## SH3PXD2B, Uncharacterized protein in Cavia porcellus [A0A286XMQ1]

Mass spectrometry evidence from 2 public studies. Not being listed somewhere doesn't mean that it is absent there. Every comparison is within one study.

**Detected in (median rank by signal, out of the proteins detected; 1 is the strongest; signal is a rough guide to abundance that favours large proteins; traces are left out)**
• sclera  rank 1100 of 6100 (1 study)
• choroid  rank 1500 of 6700 (1 study)

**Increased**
• aortic constriction plus isoproterenol heart failure vs sham control [left ventricle free wall of guinea pig hearts]: 1.8× (n=4)